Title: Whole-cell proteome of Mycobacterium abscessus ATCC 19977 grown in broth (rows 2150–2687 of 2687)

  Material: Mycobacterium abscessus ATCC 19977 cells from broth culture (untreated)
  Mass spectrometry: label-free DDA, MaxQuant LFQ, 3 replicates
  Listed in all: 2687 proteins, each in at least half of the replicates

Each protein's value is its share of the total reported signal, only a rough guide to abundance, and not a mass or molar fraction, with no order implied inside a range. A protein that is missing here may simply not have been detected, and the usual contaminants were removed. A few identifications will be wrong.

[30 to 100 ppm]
gene name	description
bioD	ATP-dependent dethiobiotin synthetase BioD
coaA	Pantothenate kinase
egtC	Gamma-glutamyl-hercynylcysteine sulfoxide hydrolase
egtD	Histidine N-alpha-methyltransferase
fbiD	Phosphoenolpyruvate guanylyltransferase
gidB	Ribosomal RNA small subunit methyltransferase G
MAB_0007	WXG100 family type VII secretion target
MAB_0010c	PPE family protein
MAB_0026	Rhomboid family protein
MAB_0027c	Putative S-adenosyl-L-methionine-dependent methyltransferase MAB_0027c
MAB_0060	Possible nitrate/nitrite response transcriptional regulatory protein NarL (LuxR family)
MAB_0071c	Sulfurtransferase
MAB_0083	Putative transcriptional regulator, MarR family
MAB_0112	Uncharacterized protein
MAB_0113	DUF955 domain-containing protein
MAB_0123	Putative glycerophosphoryl diester phosphodiesterase
MAB_0248c	Putative regulatory protein, TetR family
MAB_0258c	Putative dihydropicolinate reductase
MAB_0271	Uncharacterized protein
MAB_0280	DNA ligase D polymerase domain-containing protein
MAB_0299	Putative amidohydrolase (Aminocarboxymuconate-semialdehyde decarboxylase)
MAB_0300c	Putative transcriptional regulator, TetR family
MAB_0315	3-hydroxy-9,10-secoandrosta-1,3,5(10)-triene-9,17-dione monooxygenase
MAB_0346	DUF4185 domain-containing protein
MAB_0361	PknH_C domain-containing protein
MAB_0367c	SnoaL-like domain-containing protein
MAB_0408c	Peptidoglycan glycosyltransferase
MAB_0427	Probable dipeptide-transport integral membrane protein ABC transporter DppB
MAB_0434c	ApeA N-terminal domain-containing protein
MAB_0441	Peptidase_M78 domain-containing protein
MAB_0527c	Possible monooxygenase (Luciferase-like)
MAB_0528c	Probable epoxide hydrolase EphA
MAB_0547c	Putative iron compound ABC transporter,substrate-binding protein
MAB_0557	Probable transcription regulator, AraC family
MAB_0590c	Uncharacterized protein
MAB_0605c	Putative CoA-transferase alpha subunit
MAB_0615	Putative acyl-CoA dehydrogenase
MAB_0616	Nucleic acid-binding protein
MAB_0618	Probable lipid transfer protein or keto acyl-CoA thiolase Ltp2
MAB_0641	Putative HAD-superfamily hydrolase
MAB_0731	Probable aminotransferase, class IV
MAB_0749	Probable phosphate import ABC transporter ATP-binding protein PstB
MAB_0752c	Putative transcriptional regulator
MAB_0770	tRNA_edit domain-containing protein
MAB_0816	Probable glucose-methanol-choline oxidoreductase
MAB_0824	Putative L-carnitine dehydratase
MAB_0901c	Putative transcriptional regulator, TetR family
MAB_0912	PucR family transcriptional regulator
MAB_0920	Putative repressor in the phenylacetic acid catabolism
MAB_0936c	PE-PPE domain-containing protein
MAB_0937c	Putative membrane protein, MmpL family
MAB_0943	DJ-1_PfpI domain-containing protein
MAB_0948c	Protoporphyrinogen oxidase
MAB_0963c	Putative polyketide synthase protein
MAB_0975c	Peroxide stress protein YaaA
MAB_0976	Putative glyoxalase/bleomycin resistance protein
MAB_0978	Uncharacterized protein
MAB_0984c	Putative transcriptional regulator, TetR family
MAB_0994	Putative NAD-dependent epimerase/dehydratase
MAB_0998	Transcriptional regulator, LysR family
MAB_1038	DNA-(apurinic or apyrimidinic site) lyase
MAB_1049	Putative transcription regulator protein
MAB_1072c	Pobable propionyl-CoA carboxylase beta subunit AccD2
MAB_1073c	Probable acyl-CoA dehydrogenase FadE
MAB_1088	Possible ribosomal-protein-alanine acetyltransferase RimJ
MAB_1101	DUF262 domain-containing protein
MAB_1124c	Probable para-aminobenzoate synthase component I
MAB_1160	Deferrochelatase
MAB_1167	Septum formation initiator subfamily protein
MAB_1168	Ppx-GppA domain-containing protein
MAB_1202c	DUF4307 domain-containing protein
MAB_1239	Probable PhoH-like protein PhoH2 (Phosphate starvation-inducible protein PsiH)
MAB_1253c	D-ser_dehydrat domain-containing protein
MAB_1260c	Probable carbon starvation protein (CstA)
MAB_1313	Probable transcriptional regulator, AraC family
MAB_1333	DinB_2 domain-containing protein
MAB_1339	Putative monooxygenase (Luciferase-like)
MAB_1349	Probable DNA-3-methyladenine glycosylase I TagA
MAB_1376	SUFU domain-containing protein
MAB_1381	Putative oxidoreductase EphD
MAB_1385	Probable lipoprotein LpqZ
MAB_1398c	Putative oxidoreductase
MAB_1400	Probable transcriptional regulator, TetR
MAB_1426	Putative cytochrome P450
MAB_1493c	Probable enoyl-CoA hydratase/isomerase
MAB_1494	Putative TetR-family transcriptional regulator
MAB_1530	Probable conserved lipoprotein LppS
MAB_1546c	Trehalose 2-sulfotransferase
MAB_1563	Uncharacterized protein
MAB_1566c	Hemoglobin-like protein HbO
MAB_1587c	Probable fatty acid desaturase
MAB_1596	PASTA domain-containing protein
MAB_1600c	Glyoxalase-like domain-containing protein
MAB_1639c	PemK-like protein
MAB_1674c	Putative amidase AmiA2
MAB_1842c	Catalase-related peroxidase
MAB_1846	Putative ABC transporter ATP-binding protein
MAB_1849	Neutral metalloproteinase
MAB_1855c	Putative zinc-binding alcohol dehydrogenase
MAB_1861c	Putative transcriptional regulator, TetR family
MAB_1875c	Putative hydrolase (Alpha/beta fold)
MAB_1881c	Putative transcriptional regulator, TetR family
MAB_1890c	Mucin
MAB_1899c	SURF1-like protein
MAB_1900c	Putative low molecular weight protein tyrosine phosphatase
MAB_1913	RNB domain-containing protein
MAB_1924	Putative transcriptional regulator, MarR family
MAB_1951c	Metallophos domain-containing protein
MAB_1956	Probable glycerate kinase
MAB_2015c	Activator of Hsp90 ATPase homologue 1/2-like C-terminal domain-containing protein
MAB_2020c	Possible bifunctional enzyme HhdD isomerase + cyclase/dehydrase
MAB_2042c	TLP1_add_C domain-containing protein
MAB_2047c	Probable ferredoxin reductase
MAB_2063c	Probable acid-CoA ligase
MAB_2089	Uncharacterized protein
MAB_2112	Uncharacterized protein
MAB_2117	Hypothetical short-chain dehydrogenase/reductase
MAB_2145	NADH-quinone oxidoreductase, L subunit NuoL
MAB_2146	NADH-quinone oxidoreductase, M subunit NuoM
MAB_2149	ABC transporter permease
MAB_2196	Probable precorrin-4 C11-methyltransferase CobM
MAB_2210c	Putative membrane protein, MmpL family
MAB_2218	Sulfonate ABC transporter periplasmic sulfonate-binding protein SsuA
MAB_2330	Hypothetical purine cyclase-related protein
MAB_2368	Segregation and condensation protein A
MAB_2381	Probable oxidoreductase
MAB_2430c	MDMPI_N domain-containing protein
MAB_2478c	Activator of Hsp90 ATPase homologue 1/2-like C-terminal domain-containing protein
MAB_2493c	Similar to streptomycin adenyltransferase
MAB_2499c	Putative hydrolase, alpha/beta fold
MAB_2528c	Rho_N domain-containing protein
MAB_2563	Uncharacterized protein
MAB_2588	Uncharacterized protein
MAB_2589c	DUF2127 domain-containing protein
MAB_2605c	Amidohydro_3 domain-containing protein
MAB_2634	DUF4190 domain-containing protein
MAB_2636c	LPG_synthase_C domain-containing protein
MAB_2638c	Probable acyl-CoA thioesterase
MAB_2659	Putative flavin-containing monoamine oxidase AofH
MAB_2678	FAD_binding_3 domain-containing protein
MAB_2716c	Probable manganese transport transmembrane protein
MAB_2754	Heme A synthase
MAB_2773c	YbaB/EbfC DNA-binding family protein
MAB_2793c	Putative transcriptional regulator
MAB_2839	Transmembrane protein
MAB_2853c	AAA domain-containing protein
MAB_2856c	zinc-ribbon_6 domain-containing protein
MAB_2857c	TGc domain-containing protein
MAB_2864c	DUF389 domain-containing protein
MAB_2866c	Carboxylic ester hydrolase
MAB_2886c	Uncharacterized protein
MAB_2916	Peptidase M28 domain-containing protein
MAB_2928	Guanine deaminase
MAB_2935c	Polysaccharide deacetylase family protein
MAB_2952c	Putative TetR-family transcriptional regulator
MAB_2959	Putative acetyltransferase
MAB_2960	Uncharacterized protein
MAB_2976	RibD_C domain-containing protein
MAB_2981c	Putative liporotein LppU
MAB_2992c	TRAM domain-containing protein
MAB_3024	DUF7455 domain-containing protein
MAB_3025	Possible ribonuclease BN
MAB_3051	Putative glutamate ABC transporter, periplasmic protein
MAB_3057	zf-CGNR domain-containing protein
MAB_3061c	DUF3046 domain-containing protein
MAB_3064	LEH domain-containing protein
MAB_3069c	Putative DNA-binding protein
MAB_3087c	Winged helix-turn-helix domain-containing protein
MAB_3099c	Putative transcriptional regulator, AsnC family
MAB_3107c	Possible lipoprotein LppU
MAB_3115	Uncharacterized protein
MAB_3134c	HTH-type transcriptional repressor nsrR
MAB_3138	DUF4439 domain-containing protein
MAB_3160	Hydrolase_4 domain-containing protein
MAB_3178	Methyltransf_25 domain-containing protein
MAB_3249	Secreted protein
MAB_3311c	CMD domain-containing protein
MAB_3313c	Putative transcriptional regulator, TetR family
MAB_3328	Putative aldehyde dehydrogenase
MAB_3349	Serine protease
MAB_3368c	Putative transcriptional regulator, AsnC family
MAB_3374c	Metal-dependent hydrolase
MAB_3383c	Nudix hydrolase domain-containing protein
MAB_3387	Putative GntR-family regulatory protein
MAB_3399	Probable ABC transporter, ATP-binding
MAB_3418	Putative transcriptional regulator, TetR family
MAB_3422c	Putative transcriptional regulator, TetR family
MAB_3425c	Putative cobalamin synthesis protein
MAB_3427	NAD(P)-bd_dom domain-containing protein
MAB_3436	PASTA domain-containing protein
MAB_3454	DUF4185 domain-containing protein
MAB_3458c	Putative LysR-family transcriptional regulator
MAB_3469	MutT/NUDIX family protein
MAB_3504	Putative ABC transporter, ATP-binding protein
MAB_3565	Putative transcriptional regulator, TetR family
MAB_3586c	Putative transcriptional regulator, TetR family
MAB_3597c	Rubredoxin
MAB_3605	Exonuclease
MAB_3651	Probable ATP-dependent helicase Lhr
MAB_3659c	Peptidase M20 domain-containing protein 2
MAB_3678c	Probable alternative RNA polymerase sigma factor SigJ
MAB_3705	Putative TetR family regulatory protein
MAB_3727c	DUF4333 domain-containing protein
MAB_3747c	ESX-1 secretion-associated protein
MAB_3761c	zf-CGNR domain-containing protein
MAB_3776	NfeD-like C-terminal domain-containing protein
MAB_3790	Sensor domain-containing protein
MAB_3791	Lipoprotein
MAB_3826c	TLP1_add_C domain-containing protein
MAB_3842	Probable cationic amino acid transport integral membrane protein
MAB_3861	EthD domain-containing protein
MAB_3881	Cyclopropane-fatty-acyl-phospholipid synthase 1
MAB_3929	Possible oxidoreductase
MAB_3940c	GGDEF domain-containing protein
MAB_3952	Possible O-succinylbenzoic acid--CoA ligase MenE
MAB_3957	Superoxide dismutase
MAB_3997c	Probable transcriptional regulatory protein
MAB_4001c	Putative 2-nitropropane dioxygenase, NPD
MAB_4027	Transcriptional regulator (TetR/AcrR family)
MAB_4056c	YbjN domain-containing protein
MAB_4137c	Aspartate/tyrosine/aromatic aminotransferase
MAB_4158	Probable acyl-CoA dehydrogenase FadE
MAB_4183c	Putative glutamate--cysteine ligase 2
MAB_4186c	Fis family transcriptional regulator
MAB_4194c	Transmembrane protein
MAB_4215c	Putative ABC transporter, ATP-binding protein
MAB_4256c	Probable 4-hydroxybenzoyl-CoA thioesterase
MAB_4266c	Activator of Hsp90 ATPase homologue 1/2-like C-terminal domain-containing protein
MAB_4301c	Uncharacterized protein
MAB_4307	Possible arylsulfatase AtsA
MAB_4317	Uncharacterized protein
MAB_4331c	Putative glyoxalase/bleomycin resistance protein
MAB_4337	Putative hydrolase, alpha/beta fold
MAB_4385	Putative oxidoreductase
MAB_4388	Probable zinc-containing alcohol dehydrogenase
MAB_4401	Putative surface layer protein
MAB_4413c	Putative decarboxylase
MAB_4435	Non-specific serine/threonine protein kinase
MAB_4449c	Putative transcriptional regulator, TetR family
MAB_4467	YbaB/EbfC family DNA-binding protein
MAB_4484	Probable aldehyde dehydrogenase
MAB_4485	Putative transporter
MAB_4550c	DUF2786 domain-containing protein
MAB_4563c	Putative Mce family protein
MAB_4564c	Putative Mce family protein
MAB_4568c	Putative Mce family protein
MAB_4571	Possible GntR transcriptional regulatory protein
MAB_4612	NTP_transf_9 domain-containing protein
MAB_4650c	Putative pyruvate carboxyltransferase
MAB_4651c	Putative L-carnitine dehydratase
MAB_4687	Putative transcriptional regulator, TetR family
MAB_4701	Fatty acyl-AMP ligase FadD28 and polyketide synthase
MAB_4702c	Low molecular weight t-cell antigen tb8.4
MAB_4730	Putative LysR-family transcriptional regulator
MAB_4747	Transposase
MAB_4775c	L,D-TPase catalytic domain-containing protein
MAB_4787c	Hypothetical regulatory protein, TetR family
MAB_4816c	Antitoxin Xre/MbcA/ParS-like toxin-binding domain-containing protein
MAB_4874c	Putative transposase/phage integrase
MAB_4911c	Probable acyl-CoA dehydrogenase FadE
MAB_4919	Putative transcriptional regulator, AsnC family
MAB_4922	Putative short-chain dehydrogenase/reductase
MAB_p21c	Abi-like protein
mltG	Endolytic murein transglycosylase
mshA	D-inositol 3-phosphate glycosyltransferase
mshD	Mycothiol acetyltransferase
nuoB	NADH-quinone oxidoreductase subunit B
nuoI	NADH-quinone oxidoreductase subunit I
nusB	Transcription antitermination protein NusB
purU	Formyltetrahydrofolate deformylase
rpmI	Large ribosomal subunit protein bL35
rpsN	Small ribosomal subunit protein uS14A
thiL	Thiamine-monophosphate kinase
truA	tRNA pseudouridine synthase A
ureB	Urease subunit beta
xerD	Tyrosine recombinase XerD

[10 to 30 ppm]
gene	description
eutC	Ethanolamine ammonia-lyase small subunit
fdhD	Sulfur carrier protein FdhD
ispF	2-C-methyl-D-erythritol 2,4-cyclodiphosphate synthase
MAB_0013c	Probable arylamine n-acetyl transferase
MAB_0016	DUF4185 domain-containing protein
MAB_0104	Probable enoyl-CoA hydratase/isomerase
MAB_0117c	Peptidase
MAB_0119c	Transmembrane protein
MAB_0145c	Probable transcriptional regulator, TetR family
MAB_0161	Probable transcriptional regulator, LysR family
MAB_0187	AAA_16 domain-containing protein
MAB_0276	Probable cytochrome P450
MAB_0308c	Lipoprotein LpqN
MAB_0387	Integral membrane protein
MAB_0422c	Possible epoxide hydrolase EphE
MAB_0476c	Putative transcriptional regulator, TetR family
MAB_0479	Putative regulatory protein, MarR
MAB_0490c	Putative adenylate cyclase
MAB_0492	Regulator component
MAB_0499	Putative TetR-family transcriptional regulator
MAB_0519	Peptidase S13 (D-alanyl-D-alanine carboxypeptidase)
MAB_0588c	Porphyromonas-type peptidyl-arginine deiminase
MAB_0593c	Probable acyl-CoA dehydrogenase FadE
MAB_0596c	Probable fatty-acid-CoA ligase FadD
MAB_0597	Probable acyl-CoA dehydrogenase FadE
MAB_0604c	Putative CoA-transferase beta subunit
MAB_0609c	Deazaflavin-dependent nitroreductase
MAB_0613	Putative cytochrome P450
MAB_0620c	Secreted protein
MAB_0622c	Probable dehydrogenase
MAB_0652	Lumazine-binding domain
MAB_0654	DUF58 domain-containing protein
MAB_0672c	Uncharacterized protein
MAB_0673	Putative DNA-binding response regulator PhoP
MAB_0674	Histidine kinase
MAB_0683c	Hypothetical conserved membrane protein
MAB_0690	Probable protease II PrtB
MAB_0692c	Probable sugar transporter
MAB_0704c	Lipoprotein
MAB_0711	SCP_3 domain-containing protein
MAB_0712c	DoxX family protein
MAB_0724c	Putative amidase AmiC
MAB_0756c	HTH tetR-type domain-containing protein
MAB_0762	Regulator of polyketide synthase expression
MAB_0769c	Hypothetical transcriptional regulator
MAB_0778	Liporotein LppU
MAB_0817	Putative aldehyde dehydrogenase
MAB_0822	Probable acyl-CoA dehydrogenase
MAB_0829	Putative oxidoreductase
MAB_0832	Putative transcriptional regulator, TetR family
MAB_0838c	Lipid-transfer protein
MAB_0839c	OB_aCoA_assoc domain-containing protein
MAB_0875c	MFS transporter
MAB_0891c	Putative HTH-type transcriptional regulator MarR
MAB_0892c	Putative transcriptional regulator, AsnC family
MAB_0917c	Probable cytochrome P450
MAB_0941	DUF2252 domain-containing protein
MAB_0989	Putative HTH-type transcriptional regulator TetR
MAB_0999	Formate dehydrogenase
MAB_1037	Probable tetrapyrrole methylase family protein
MAB_1045	zf-CGNR domain-containing protein
MAB_1122c	Dolichyl-phosphate-mannose--protein mannosyltransferase
MAB_1134c	Probable membrane protein, MmpL
MAB_1161c	Deferrochelatase
MAB_1172c	Peptidase_M78 domain-containing protein
MAB_1220	Probable dehydrogenase/reductase
MAB_1232c	Probable cholesterol oxidase ChoD
MAB_1246c	Uncharacterized protein
MAB_1271c	Probable oxidase (Copper-binding protein)
MAB_1278	WES_acyltransf domain-containing protein
MAB_1286c	Proteins of 100 residues with WXG
MAB_1324	Putative monooxygenase
MAB_1360c	Probable transcriptional regulator, TetR family
MAB_1377c	Secreted protein
MAB_1392c	Triacylglycerol lipase
MAB_1396	Probable drug resistance transporter, EmrB/QacA subfamily
MAB_1422c	Putative acyl-CoA dehydrogenase
MAB_1427c	Putative cytochrome P450
MAB_1455	DUF2550 family protein
MAB_1474c	Nicotinate phosphoribosyltransferase
MAB_1490	Alanine and proline rich protein
MAB_1491	DUF4194 domain-containing protein
MAB_1492	Cytosolic protein
MAB_1518	HTH tetR-type domain-containing protein
MAB_1525c	Putative transcriptional regulator, TetR family
MAB_1531c	Coiled-coil structural protein
MAB_1545c	Sulfate adenylyltransferase subunit 2
MAB_1547c	Probable sulfatase
MAB_1564c	Putative pirin-like protein
MAB_1624	Lysophospholipase
MAB_1628c	FAD_binding_3 domain-containing protein
MAB_1632c	Transmembrane protein
MAB_1757	Bacteriophage protein
MAB_1823c	Uncharacterized protein
MAB_1832	NlpC/P60 domain-containing protein
MAB_1854c	Alpha-1,4 glucan phosphorylase
MAB_1867	GGDEF domain-containing protein
MAB_1909c	Probable methanol dehydrogenase transcriptional regulatory protein MoxR3
MAB_1934	RDD domain-containing protein
MAB_1936	Ornithine-acyl[acyl carrier protein] N-acyltransferase
MAB_1974	Putative secreted protein
MAB_1980c	Nitroreductase
MAB_1982	Putative arsenite-transporting ATPase
MAB_2056	MaoC_dehydrat_N domain-containing protein
MAB_2072	Reductase
MAB_2080	Probable medium chain fatty-acid-CoA ligase FadD
MAB_2093	UBA/THIF-type NAD/FAD binding fold
MAB_2096c	Putative MutT/NUDIX-like protein
MAB_2101	Probable recombinase
MAB_2113	DUF732 domain-containing protein
MAB_2169c	Probable O-methyltransferase
MAB_2202	Putative_PNPOx domain-containing protein
MAB_2209c	S-adenosyl-L-methionine-dependent methyltransferase
MAB_2215	Uncharacterized protein
MAB_2253	S-adenosyl-L-methionine-dependent methyltransferase
MAB_2261c	Hypothetical ABC transporter ATP-binding protein
MAB_2274c	DoxX-like family protein
MAB_2291	Polyketide cyclase / dehydrase and lipid transport
MAB_2295c	Integral membrane protein
MAB_2305c	Secreted protein
MAB_2332c	Putative methylated-DNA:protein-cysteine methyltransferase
MAB_2376c	Uncharacterized protein
MAB_2382	Putative_PNPOx domain-containing protein
MAB_2435	Molybdenum ABC transporter ModC, ATP-binding protein
MAB_2446c	Putative pirin-like protein
MAB_2448	DUF4345 domain-containing protein
MAB_2458c	Putative transcriptional regulator, TetR family
MAB_2534c	ANTAR domain-containing protein
MAB_2542	Putative_PNPOx domain-containing protein
MAB_2543c	Putative transcriptional regulator, TetR family
MAB_2544c	Putative agmatine deiminase
MAB_2562c	Probable transcriptional regulatory protein ArsR
MAB_2564	Probable carbonic anhydrase
MAB_2657c	Transcriptional regulator
MAB_2690	Glycogen operon protein GlgX homolog
MAB_2745c	Possible SUF system FeS assembly protein
MAB_2764c	Putative transcriptional regulator, LysR family
MAB_2771c	Uncharacterized protein
MAB_2788	Probable gamma-glutamyltranspeptidase (GgtB)
MAB_2799	MspA protein
MAB_2829c	PH domain-containing protein
MAB_2847c	p-aminobenzoate N-oxygenase AurF
MAB_2910c	Uncharacterized protein
MAB_2913	Putative TetR-family regulatory protein
MAB_2931c	OHCU_decarbox domain-containing protein
MAB_2939	HpcH_HpaI domain-containing protein
MAB_2968	Putative transcriptional regulator, TetR family
MAB_3012	Probable methylated-DNA--protein-cysteine methyltransferase
MAB_3022c	Endonuclease
MAB_3027	Transmembrane protein
MAB_3041	Putative biotin sulfoxide reductase BisC
MAB_3062c	Erythromycin biosynthesis protein CIII-like C-terminal domain-containing protein
MAB_3066c	Alanine rich transmembrane protein
MAB_3089c	Thioredoxin-like_fold domain-containing protein
MAB_3114	Ntox37 domain-containing protein
MAB_3156c	Probable Cob(I)alamin adenosyltransferase (CobO)
MAB_3168c	N-acetyltransferase domain-containing protein
MAB_3236c	Probable amidohydrolase
MAB_3300c	Putative transcriptional regulator, TetR family
MAB_3308	Putative transcriptional regulator, LysR family
MAB_3329c	Putative transcriptional regulator, MarR family
MAB_3331c	Putative amino acid permease
MAB_3395	Putative transcriptional regulator, TetR
MAB_3398	Deazaflavin-dependent nitroreductase family protein
MAB_3430c	RNA polymerase sigma factor SigC
MAB_3435	Putative acyl-CoA ligase
MAB_3455c	Putative acyl-CoA thiolase
MAB_3499c	Endopeptidase La
MAB_3511c	DNA helicase
MAB_3517	Putative hydrolase, alpha/beta fold LipV
MAB_3609	Nudix hydrolase domain-containing protein
MAB_3638c	Uncharacterized protein
MAB_3645	Putative reductase
MAB_3667	Rv3651-like N-terminal domain-containing protein
MAB_3685	AB hydrolase-1 domain-containing protein
MAB_3697	Putative epimerase/dehydratase
MAB_3704	Xaa-Pro dipeptidyl-peptidase-like domain-containing protein
MAB_3711	Putative nucleoside hydrolase IunH
MAB_3725c	ATP-dependent transcriptional regulator
MAB_3746c	Uncharacterized protein
MAB_3831c	Putative glycosyltransferase
MAB_3878	Probable lipase/esterase LipG
MAB_3885	DAGKc domain-containing protein
MAB_3910	Serine peptidase
MAB_3970c	DUF4229 domain-containing protein
MAB_3985c	Methyltransf_25 domain-containing protein
MAB_4072c	CHAT domain-containing protein
MAB_4079	Hypothetical carboxyvinyl-carboxyphosphonate phosphorylmutase
MAB_4087	PPK2 domain-containing protein
MAB_4131	Deazaflavin-dependent oxidoreductase, nitroreductase family
MAB_4133c	Integral membrane protein
MAB_4159	Probable acyl-CoA dehydrogenase
MAB_4162c	Putative 2-nitropropane dioxygenase
MAB_4178c	Probable Short-chain dehydrogenase/reductase
MAB_4191	Uncharacterized protein
MAB_4296c	DUF7159 domain-containing protein
MAB_4322	Aldehyde dehydrogenase family protein
MAB_4330	Putative TetR-family transcriptional regulator
MAB_4389	Putative regulatory protein, TetR family
MAB_4411c	Putative transcriptional regulator, GntR family
MAB_4414	Putative NAD-binding protein (D-isomer specific 2-hydroxyacid dehydrogenase)
MAB_4415	Probable amidase
MAB_4416c	DUF3830 family protein
MAB_4452	Putative transcriptional regulator, MerR family
MAB_4453c	YCII domain-containing protein
MAB_4454c	YCII domain-containing protein
MAB_4456	Putative cytochrome P450
MAB_4463	ESAT-6-like protein
MAB_4481	Uncharacterized methyltransferase MAB_4481
MAB_4524	Integral membrane protein
MAB_4530	HTH cro/C1-type domain-containing protein
MAB_4534c	Transmembrane protein
MAB_4539c	Biotin carboxylase
MAB_4541	Putative transcriptional regulator, TetR family
MAB_4562	Putative lipoprotein LprO
MAB_4566c	Putative Mce family protein
MAB_4567c	Putative Mce family protein
MAB_4582c	Uncharacterized protein
MAB_4586c	Putative S-adenosyl-L-methionine-dependent methyltransferase MAB_4586c
MAB_4617	Methylcitrate dehydratase family (MmgE/PrpD)
MAB_4641	Putative DNA-binding protein
MAB_4646	MPAB_Lcp_cat domain-containing protein
MAB_4658	Putative transcriptional regulator, LysR family
MAB_4678	Putative_PNPOx domain-containing protein
MAB_4707c	Putative lipase
MAB_4708c	Putative glyoxalase/bleomycin resistance protein
MAB_4712	Putative transcriptional regulator, AraC
MAB_4734	Probable dehydrogenase
MAB_4750	Putative short chain dehydrogenase/reductase
MAB_4764c	Metal-dependent hydrolase
MAB_4771	Putative adenylate cyclase
MAB_4805	Lactamase_B domain-containing protein
MAB_4832c	DUF3558 domain-containing protein
MAB_4875c	Putative transposase/phage integrase
MAB_4885	HTH cro/C1-type domain-containing protein
MAB_4889	GCN5-related N-acetyltransferase
MAB_4890	Uncharacterized protein
MAB_4905	DUF1707 domain-containing protein
MAB_4910c	Putative aminoglycoside phosphotransferase
MAB_4912c	Putative transcriptional regulator, TetR family
MAB_4914c	PknH_C domain-containing protein
MAB_4929	MFS-type transporter
MAB_4947	Beta-lactamase-like protein
MAB_p06	Mercuric reductase
menC	o-succinylbenzoate synthase
nuoH	NADH-quinone oxidoreductase subunit H
nuoN	NADH-quinone oxidoreductase subunit N
radA	DNA repair protein RadA
recG	ATP-dependent DNA helicase RecG
rpsR.2	30S ribosomal protein S18
ruvC	Crossover junction endodeoxyribonuclease RuvC
truB	tRNA pseudouridine synthase B
ureA	Urease subunit gamma
uvrC	UvrABC system protein C
xseA	Exodeoxyribonuclease 7 large subunit

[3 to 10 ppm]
gene name	description
MAB_0495c	HTH cro/C1-type domain-containing protein
MAB_1024	Putative TetR-family transcriptional regulator
MAB_1098	DNA phosphorothioation-associated methyltransferase
MAB_1300c	TPR repeat domain-containing protein
MAB_2927c	Putative hydrolase
MAB_3889	Putative triacylglycerol lipase
MAB_p02	Uncharacterized protein